## Proteins in the filter pores between human umbilical vein endothelial cells and brain pericytes in co-culture (solvent control) [1-317 of 634]

Human umbilical vein endothelial cells and human brain vascular pericytes were grown on opposite faces of a porous Transwell filter for several days, so the two cell types could make contacts through the pores. After the cells were scraped off both sides, the proteins left in the pores were extracted and measured as a proxy for endothelial cell–pericyte junctions. This sample is the solvent (DMSO) control.

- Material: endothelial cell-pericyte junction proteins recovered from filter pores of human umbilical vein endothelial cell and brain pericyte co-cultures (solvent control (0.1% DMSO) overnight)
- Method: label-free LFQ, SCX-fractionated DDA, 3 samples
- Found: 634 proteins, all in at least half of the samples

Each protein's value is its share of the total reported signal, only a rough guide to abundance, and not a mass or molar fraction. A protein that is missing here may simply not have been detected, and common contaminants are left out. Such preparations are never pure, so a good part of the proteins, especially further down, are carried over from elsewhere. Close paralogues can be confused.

- CFL1 — 230000 ppm, usual location: nucleus and cytoplasm
- TMSB4X — 140000 ppm, usual location: cytoplasm and cytoskeleton
- VIM — 99000 ppm, usual location: cytoplasm and cytoskeleton
- TAGLN — 25000 ppm, usual location: cytoplasm
- ACTG1 — 25000 ppm, usual location: cytoplasm and cytoskeleton
- YWHAZ — 20000 ppm, usual location: cytoplasm and melanosome
- TMSB10 — 19000 ppm, usual location: cytoplasm and cytoskeleton
- TPM2 — 18000 ppm, usual location: cytoplasm and cytoskeleton
- P4HB — 15000 ppm, usual location: endoplasmic reticulum and melanosome
- MYH9 — 13000 ppm, usual location: cytoplasm and cytoskeleton
- TPM4 — 12000 ppm, usual location: cytoplasm and cytoskeleton
- PTMA — 12000 ppm, usual location: nucleus
- MSN — 11000 ppm, usual location: cell membrane and cytoplasm
- ACTB — 10000 ppm, usual location: cytoplasm and cytoskeleton
- LDHA — 9700 ppm, usual location: cytoplasm
- S100A6 — 8700 ppm, usual location: nucleus and cytoplasm
- TPM1 — 8700 ppm, usual location: cytoplasm and cytoskeleton
- FABP5 — 7100 ppm, usual location: cytoplasm and nucleus
- BASP1 — 7100 ppm, usual location: cell membrane and cell projection
- ANXA1 — 7000 ppm, usual location: nucleus and cytoplasm
- YWHAQ — 7000 ppm, usual location: cytoplasm
- CALD1 — 6500 ppm, usual location: cytoplasm and cytoskeleton
- AHNAK — 6400 ppm, usual location: nucleus
- CAP1 — 5900 ppm, usual location: cell membrane
- ANXA2 — 5800 ppm, usual location: secreted and extracellular space
- PDIA3 — 5600 ppm, usual location: endoplasmic reticulum and melanosome
- MYL6 — 5500 ppm
- STMN1 — 5300 ppm, usual location: cytoplasm and cytoskeleton
- HSP90AB1/HSP90AB3P — 5200 ppm, usual location: cytoplasm and melanosome
- DSTN — 5100 ppm
- CFL2 — 4900 ppm, usual location: nucleus and cytoplasm
- EEF1A1P5/EEF1A1/EEF1A2 — 4700 ppm, usual location: cytoplasm
- TPI1 — 4500 ppm, usual location: cytoplasm
- MARCKS — 4300 ppm, usual location: cell membrane and cytoplasm
- PSMA1 — 4300 ppm, usual location: cytoplasm and nucleus
- HSPA5 — 4300 ppm, usual location: endoplasmic reticulum and melanosome
- EIF2S1 — 3900 ppm, usual location: cytoplasm and stress granule
- TAGLN2 — 3800 ppm
- LASP1 — 3700 ppm, usual location: cytoplasm and cell cortex
- PFN1 — 3600 ppm, usual location: cytoplasm and cytoskeleton
- YWHAE — 3000 ppm, usual location: nucleus and cytoplasm
- SPTBN1 — 3000 ppm, usual location: cytoplasm and cytoskeleton
- AKAP12 — 2900 ppm, usual location: cytoplasm and cell cortex
- CLIC1 — 2700 ppm, usual location: nucleus and cytoplasm
- NES — 2600 ppm
- HNRNPK — 2500 ppm, usual location: cytoplasm and nucleus
- RAN — 2400 ppm, usual location: nucleus and cytoplasm
- VCL — 2300 ppm, usual location: cell membrane and cell junction
- CALM3/CALM2/CALM1 — 2300 ppm, usual location: cytoplasm and cytoskeleton
- RRBP1 — 2300 ppm, usual location: endoplasmic reticulum
- RPS3A — 2200 ppm, usual location: cytoplasm and nucleus
- LMNA — 2200 ppm, usual location: nucleus and nucleoplasm
- NPM1 — 2200 ppm, usual location: nucleus and nucleolus
- TLN1 — 2100 ppm, usual location: cell projection and ruffle membrane
- PEA15 — 2100 ppm, usual location: cytoplasm
- SRI — 2100 ppm, usual location: cytoplasm and sarcoplasmic reticulum membrane
- GAPDH — 2000 ppm, usual location: cytoplasm and cytosol
- ENAH — 2000 ppm, usual location: cytoplasm and cytoskeleton
- CKAP4 — 2000 ppm, usual location: endoplasmic reticulum and cell membrane
- PKM — 1900 ppm, usual location: cytoplasm and nucleus
- TPM3 — 1800 ppm, usual location: cytoplasm and cytoskeleton
- FLNA — 1800 ppm, usual location: cytoplasm and cell cortex
- TUBA1C/TUBA1B/TUBA1A/… — 1700 ppm, usual location: cytoplasm and cytoskeleton
- CHMP4B — 1700 ppm, usual location: cytoplasm and cytosol
- ENO1 — 1600 ppm, usual location: cytoplasm and cell membrane
- PPIA — 1600 ppm, usual location: cytoplasm and secreted
- CCDC50 — 1600 ppm, usual location: cytoplasm
- EIF4H — 1600 ppm, usual location: cytoplasm and perinuclear region
- YWHAG — 1500 ppm, usual location: cytoplasm and cytosol
- PDIA4 — 1500 ppm, usual location: endoplasmic reticulum and melanosome
- DYNC1I2 — 1500 ppm, usual location: cytoplasm and cytoskeleton
- ALDOA — 1500 ppm, usual location: cytoplasm and myofibril
- VCP — 1400 ppm, usual location: cytoplasm and cytosol
- MAP4 — 1400 ppm, usual location: cytoplasm and cytoskeleton
- MYH10 — 1400 ppm, usual location: cell projection and lamellipodium
- CAPRIN1 — 1300 ppm, usual location: cytoplasm and cytoplasmic ribonucleoprotein granule
- HSPA8 — 1300 ppm, usual location: cytoplasm and melanosome
- YWHAB — 1300 ppm, usual location: cytoplasm and melanosome
- PPP1R18 — 1300 ppm, usual location: cytoplasm and cytoskeleton
- RCN1 — 1200 ppm, usual location: endoplasmic reticulum
- RPS21 — 1200 ppm, usual location: cytoplasm and cytosol
- CTNNA1 — 1200 ppm, usual location: cytoplasm and cytoskeleton
- CTTN — 1200 ppm, usual location: cytoplasm and cytoskeleton
- TUBB/TUBB2B/TUBB2A — 1200 ppm, usual location: cytoplasm and cytoskeleton
- HDGF — 1100 ppm, usual location: nucleus and cytoplasm
- STIP1 — 1100 ppm, usual location: cytoplasm and nucleus
- MARCKSL1 — 1100 ppm, usual location: cytoplasm and cytoskeleton
- CHMP2B — 1100 ppm, usual location: cytoplasm and cytosol
- NAPA — 1100 ppm, usual location: cell membrane
- HLA-B — 1100 ppm, usual location: cell membrane and endoplasmic reticulum
- ATP6V1E1/ATP6V1E2 — 1000 ppm, usual location: apical cell membrane and cytoplasmic vesicle
- G6PD — 990 ppm, usual location: cytoplasm and cytosol
- ERP29 — 990 ppm, usual location: endoplasmic reticulum and melanosome
- CALU — 970 ppm, usual location: endoplasmic reticulum and Golgi
- EPRS1 — 960 ppm, usual location: cytoplasm and cytosol
- ATP5F1D — 960 ppm, usual location: mitochondrion
- NUDC — 960 ppm, usual location: cytoplasm and cytoskeleton
- NCL — 940 ppm, usual location: nucleus and nucleolus
- CCT8 — 940 ppm, usual location: cytoplasm and cytoskeleton
- PABPC1/PABPC3 — 930 ppm, usual location: cytoplasm and stress granule
- CLTA — 910 ppm, usual location: cytoplasmic vesicle membrane and membrane
- MGP — 910 ppm, usual location: secreted
- KTN1 — 900 ppm, usual location: endoplasmic reticulum
- HSPB1 — 880 ppm, usual location: cytoplasm and nucleus
- NSFL1C — 840 ppm, usual location: nucleus and Golgi
- S100A11 — 830 ppm, usual location: cytoplasm and nucleus
- TXNDC5 — 800 ppm, usual location: endoplasmic reticulum
- RPS28 — 790 ppm, usual location: cytoplasm and cytosol
- ARHGDIA — 780 ppm, usual location: cytoplasm
- NAP1L4 — 780 ppm, usual location: nucleus and cytoplasm
- CD44 — 770 ppm, usual location: cell membrane and cell projection
- HSP90AA1 — 760 ppm, usual location: nucleus and cytoplasm
- COL1A1 — 760 ppm, usual location: secreted and extracellular space
- PCNP — 750 ppm, usual location: nucleus
- ACTN4 — 750 ppm, usual location: nucleus and cytoplasm
- LRRFIP1 — 720 ppm, usual location: nucleus and cytoplasm
- THBS1 — 720 ppm, usual location: secreted and cell surface
- DBNL — 710 ppm, usual location: cytoplasm and cytoskeleton
- EEF2 — 700 ppm, usual location: cytoplasm and nucleus
- DENR — 700 ppm, usual location: cytoplasm
- RPS3 — 700 ppm, usual location: cytoplasm and nucleus
- H1-5 — 690 ppm, usual location: nucleus and chromosome
- LAMC1 — 680 ppm, usual location: secreted and extracellular space
- GSN — 660 ppm, usual location: cytoplasm and cytoskeleton
- CSPG4 — 660 ppm, usual location: cell membrane and apical cell membrane
- FKBP3 — 660 ppm, usual location: nucleus
- PACSIN2 — 650 ppm, usual location: cytoplasm and cytoskeleton
- IQGAP1 — 640 ppm, usual location: cell membrane and nucleus
- MYL12A/MYL12B — 640 ppm
- RNH1 — 640 ppm, usual location: cytoplasm and nucleus
- FKBP10 — 630 ppm, usual location: endoplasmic reticulum
- PLS3 — 630 ppm, usual location: cytoplasm
- LDHB — 620 ppm, usual location: cytoplasm and mitochondrion
- PDIA6 — 620 ppm, usual location: endoplasmic reticulum and cell membrane
- MAP1B — 610 ppm, usual location: cytoplasm and cytoskeleton
- CAV1 — 610 ppm, usual location: Golgi and cell membrane
- PLEC — 610 ppm, usual location: cytoplasm and cytoskeleton
- CAPZA1 — 610 ppm, usual location: cytoplasm and cytoskeleton
- H1-2 — 610 ppm, usual location: nucleus and chromosome
- NHERF1 — 600 ppm, usual location: cytoplasm and apical cell membrane
- UBC — 580 ppm, usual location: cytoplasm and nucleus
- CANX — 570 ppm, usual location: endoplasmic reticulum and mitochondrion
- YARS1 — 570 ppm, usual location: cytoplasm and nucleus
- PDCD6IP — 570 ppm, usual location: cytoplasm and cytosol
- HSP90B1 — 570 ppm, usual location: endoplasmic reticulum and sarcoplasmic reticulum lumen
- SNAP29 — 570 ppm, usual location: cytoplasm and Golgi
- ANXA5 — 560 ppm
- MVP — 550 ppm, usual location: cytoplasm and nucleus
- UBE2N/UBE2NL — 530 ppm, usual location: nucleus and cytoplasm
- PAK2 — 530 ppm, usual location: cytoplasm and nucleus
- VAPB — 520 ppm, usual location: endoplasmic reticulum
- CALR — 520 ppm, usual location: endoplasmic reticulum and cytoplasm
- EML4 — 520 ppm, usual location: cytoplasm and cytoskeleton
- UBAP2L — 520 ppm, usual location: nucleus and chromosome
- DYNLRB1/DYNLRB2 — 510 ppm, usual location: cytoplasm and cytoskeleton
- TPD52L2 — 510 ppm
- CLTB — 500 ppm, usual location: cytoplasmic vesicle membrane and membrane
- RPLP2 — 500 ppm
- UGDH — 500 ppm
- AARS1 — 490 ppm, usual location: cytoplasm and nucleus
- PFDN1 — 490 ppm
- HSPE1 — 490 ppm, usual location: mitochondrion
- LGALS1 — 480 ppm, usual location: secreted and extracellular space
- KLC1 — 480 ppm, usual location: cell projection and growth cone
- ATP6V1G1 — 470 ppm, usual location: apical cell membrane
- EIF3H — 470 ppm, usual location: cytoplasm
- APEX1 — 460 ppm, usual location: nucleus and nucleolus
- PLIN3 — 460 ppm, usual location: lipid droplet and endosome membrane
- IGF2BP1 — 450 ppm, usual location: nucleus and cytoplasm
- TAX1BP3 — 450 ppm, usual location: cytoplasm and nucleus
- IGBP1 — 450 ppm, usual location: cytoplasm
- RAD23B — 440 ppm, usual location: nucleus and cytoplasm
- SARNP — 440 ppm, usual location: nucleus
- CNN3 — 440 ppm
- SPTAN1 — 430 ppm, usual location: cytoplasm and cytoskeleton
- KIF5B — 430 ppm, usual location: cytoplasm and cytoskeleton
- DDX17 — 420 ppm, usual location: nucleus and nucleolus
- PA2G4 — 420 ppm, usual location: cytoplasm and nucleus
- C12orf57 — 420 ppm, usual location: cytoplasm
- ZYX — 410 ppm, usual location: cytoplasm and cytoskeleton
- PARK7 — 410 ppm, usual location: cell membrane and cytoplasm
- SET/SETSIP — 400 ppm, usual location: cytoplasm and cytosol
- DBN1 — 400 ppm, usual location: cytoplasm and cell projection
- GDI1 — 400 ppm, usual location: cytoplasm and Golgi
- TTN — 400 ppm, usual location: cytoplasm and nucleus
- FLNC — 400 ppm, usual location: cytoplasm and membrane
- KARS1 — 390 ppm, usual location: cytoplasm and cytosol
- KPNB1 — 390 ppm, usual location: cytoplasm and nucleus
- RCN3 — 390 ppm, usual location: endoplasmic reticulum
- ITGB1 — 390 ppm, usual location: cell membrane and cell projection
- CDC42 — 380 ppm, usual location: cell membrane and cytoplasm
- TUBB4B/TUBB4A — 370 ppm, usual location: cytoplasm and cytoskeleton
- BCAP31 — 370 ppm, usual location: endoplasmic reticulum
- HSPD1 — 370 ppm, usual location: mitochondrion
- IKBIP — 370 ppm, usual location: endoplasmic reticulum
- ATP1A1 — 370 ppm, usual location: cell membrane and basolateral cell membrane
- EZR — 370 ppm, usual location: apical cell membrane and cell projection
- KHSRP — 350 ppm, usual location: nucleus and cytoplasm
- P4HA1 — 350 ppm, usual location: endoplasmic reticulum
- HNRNPC — 350 ppm, usual location: nucleus
- JPT2 — 350 ppm, usual location: cytoplasm and nucleus
- MAPRE1 — 350 ppm, usual location: cytoplasm and cytoskeleton
- FN1 — 350 ppm, usual location: secreted and extracellular space
- PCBP1 — 350 ppm, usual location: nucleus and cytoplasm
- CCT5 — 350 ppm, usual location: cytoplasm and cytoskeleton
- HMGN1 — 350 ppm, usual location: nucleus and cytoplasm
- EIF2S2 — 340 ppm, usual location: cytoplasm and cytosol
- GLUD1/GLUD2 — 330 ppm, usual location: mitochondrion and endoplasmic reticulum
- OCC1 — 330 ppm
- GANAB — 330 ppm, usual location: endoplasmic reticulum and Golgi
- NAGK — 330 ppm
- CNPY2 — 330 ppm, usual location: endoplasmic reticulum
- H1-4 — 320 ppm, usual location: nucleus and chromosome
- LAMB1 — 320 ppm, usual location: secreted and extracellular space
- HYOU1 — 320 ppm, usual location: endoplasmic reticulum
- DCTN3 — 310 ppm, usual location: cytoplasm and cytoskeleton
- PYM1 — 310 ppm, usual location: cytoplasm and nucleus
- YWHAH — 310 ppm
- NEXN — 310 ppm, usual location: cytoplasm and cytoskeleton
- USO1 — 310 ppm, usual location: cytoplasm and cytosol
- CAST — 310 ppm
- PRDX1 — 300 ppm, usual location: cytoplasm and melanosome
- TBCA — 300 ppm, usual location: cytoplasm and cytoskeleton
- SUGT1 — 300 ppm, found in 2 of 3, usual location: cytoplasm and nucleus
- CAVIN1 — 300 ppm, usual location: membrane and caveola
- SLC3A2 — 300 ppm, usual location: apical cell membrane and cell membrane
- SUB1 — 300 ppm, usual location: nucleus
- NUCB1 — 290 ppm, usual location: Golgi and cytoplasm
- SDC2 — 290 ppm, usual location: membrane
- ST13/ST13P4/ST13P5 — 290 ppm, usual location: cytoplasm
- ACTN1 — 290 ppm, usual location: cytoplasm and cytoskeleton
- WARS1 — 290 ppm, usual location: cytoplasm
- UCHL1 — 290 ppm, usual location: cytoplasm and endoplasmic reticulum
- TKT — 290 ppm
- CRKL — 280 ppm
- RBPMS — 280 ppm, usual location: nucleus and cytoplasm
- EPB41L2 — 280 ppm, usual location: cytoplasm and cytoskeleton
- DPYSL2 — 280 ppm, usual location: cytoplasm and cytosol
- CNN2 — 280 ppm
- HNRNPD — 280 ppm, usual location: nucleus and cytoplasm
- CBX3 — 270 ppm, usual location: nucleus
- SEPTIN11 — 270 ppm, usual location: cytoplasm and cytoskeleton
- TBCB — 270 ppm, usual location: cytoplasm and cytoskeleton
- PRDX6 — 270 ppm, usual location: cytoplasm and lysosome
- SORBS2 — 270 ppm, usual location: cytoplasm and perinuclear region
- ACIN1 — 270 ppm, usual location: nucleus and nucleoplasm
- GARS1 — 260 ppm, usual location: cytoplasm and cell projection
- PRKCSH — 260 ppm, usual location: endoplasmic reticulum
- RTN4 — 260 ppm, usual location: endoplasmic reticulum and cell membrane
- ACTG2/ACTC1/ACTA2/… — 260 ppm, usual location: cytoplasm and cytoskeleton
- RPL12 — 260 ppm, usual location: cytoplasm
- SRSF1 — 260 ppm, usual location: cytoplasm and nucleus
- UBE2V1 — 260 ppm, usual location: nucleus
- PALLD — 260 ppm, usual location: cytoplasm and cytoskeleton
- SNAP23 — 260 ppm, usual location: cell membrane and synapse
- CDC37 — 250 ppm, usual location: cytoplasm
- SLC1A5 — 250 ppm, usual location: cell membrane and melanosome
- SND1 — 250 ppm, usual location: cytoplasm and nucleus
- PALM — 250 ppm, usual location: cell membrane and cell projection
- LMCD1 — 250 ppm, usual location: cytoplasm and nucleus
- EIF5 — 250 ppm, usual location: cytoplasm
- DDX19A — 240 ppm, usual location: cytoplasm and nucleus
- FARSA — 240 ppm, usual location: cytoplasm
- MTDH — 240 ppm, usual location: endoplasmic reticulum and nucleus
- LMO7 — 240 ppm
- HMGCS1 — 240 ppm, usual location: cytoplasm
- DYNC1H1 — 240 ppm, usual location: cytoplasm and cytoskeleton
- STAT1 — 240 ppm, usual location: cytoplasm and nucleus
- PDLIM5 — 230 ppm, usual location: postsynaptic density and presynapse
- DNM1L — 230 ppm, usual location: cytoplasm and cytosol
- SF1 — 230 ppm, usual location: nucleus
- TCEAL3/TCEAL6/TCEAL5 — 230 ppm, usual location: nucleus
- SFPQ — 230 ppm, usual location: nucleus and cytoplasm
- APP — 230 ppm, usual location: cell membrane and membrane
- PGK1 — 230 ppm, usual location: cytoplasm and cytosol
- CCT2 — 230 ppm, usual location: cytoplasm
- CMPK1 — 230 ppm, usual location: nucleus and cytoplasm
- VDAC1 — 220 ppm, usual location: mitochondrion and cell membrane
- RGS10 — 220 ppm, usual location: cytoplasm and cytosol
- PHGDH — 220 ppm
- HDGFL2 — 220 ppm, usual location: nucleus and cytoplasm
- COPG1 — 220 ppm, usual location: cytoplasm and Golgi
- C1orf198 — 220 ppm, usual location: cytoplasm
- VASP — 220 ppm, usual location: cytoplasm and cytoskeleton
- ZC3H15 — 220 ppm, usual location: cytoplasm and nucleus
- TUFM — 210 ppm, usual location: mitochondrion
- EIF4G2 — 210 ppm
- FAM114A1 — 210 ppm, usual location: cytoplasm
- HNRNPA1 — 210 ppm, usual location: nucleus and cytoplasm
- RPS11 — 210 ppm, usual location: cytoplasm and nucleus
- RBM8A — 210 ppm, usual location: nucleus and cytoplasm
- MPRIP — 210 ppm, found in 2 of 3, usual location: cytoplasm and cytoskeleton
- HP1BP3 — 210 ppm, usual location: nucleus and chromosome
- AK1 — 200 ppm, found in 2 of 3, usual location: cytoplasm
- SLK — 200 ppm, usual location: cytoplasm
- TCEA1 — 200 ppm, usual location: nucleus
- ARHGDIB — 200 ppm, usual location: cytoplasm and cytosol
- GBP1 — 200 ppm, usual location: cytoplasmic vesicle membrane and Golgi
- CASP3 — 200 ppm, usual location: cytoplasm
- RDX — 200 ppm, usual location: cell membrane and cytoplasm
- SRSF2 — 200 ppm, usual location: nucleus and nucleoplasm
- PSME2 — 200 ppm
- RAD23A — 200 ppm, usual location: nucleus
- TJP1 — 200 ppm, usual location: cell membrane and cell junction
- OPTN — 200 ppm, usual location: cytoplasm and perinuclear region
- UBE2V2 — 200 ppm
- EIF4G1 — 190 ppm, usual location: cytoplasm and nucleus
- G3BP2 — 190 ppm, usual location: cytoplasm and stress granule
- COL6A3 — 190 ppm, usual location: secreted and extracellular space
- SRPRB — 190 ppm, usual location: endoplasmic reticulum
- HSPA9 — 190 ppm, usual location: mitochondrion and nucleus
- FKBP15 — 190 ppm, usual location: cytoplasm and cell projection
- GSTO1 — 190 ppm, usual location: cytoplasm and cytosol
- EIF3E — 190 ppm, usual location: cytoplasm and nucleus
- EIF3J — 190 ppm, usual location: cytoplasm
- SCRN1 — 190 ppm, usual location: cytoplasm
- ARPC1B — 180 ppm, usual location: cytoplasm and cytoskeleton

Actin-regulating proteins such as cofilin-1 and thymosin beta-4 lead the list, together with vimentin, transgelin and tropomyosins, which fits cell protrusions packed with cytoskeleton. Transgelin, caldesmon and nestin are typical of mural cells such as pericytes, but the pore material comes from both cell types and cannot be assigned to either. The ER protein protein disulfide-isomerase is also near the top, so the extract is not limited to junctional structures. The values are each protein's share of the total signal, not absolute amounts.